== ZEAMMB73_Zm00001d012978 – 40S ribosomal protein S23-2 in Zea mays ==

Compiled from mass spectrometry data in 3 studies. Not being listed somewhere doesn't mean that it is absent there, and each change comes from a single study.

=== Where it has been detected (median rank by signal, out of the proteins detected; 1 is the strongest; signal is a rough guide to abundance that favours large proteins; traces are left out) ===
- root (Zea mays with Herbaspirillum seropedicae)	no. 340 of 1000 (1 study)
- leaf (Zea mays with Bipolaris maydis)	no. 410 of 680 (1 study)
- leaf	no. 1100 of 1700 (1 study)

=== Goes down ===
- leaves of drought-sensitive popcorn inbred line L61 (Zea mays var. everta) | water stress vs well-watered | 2.2x (n=3)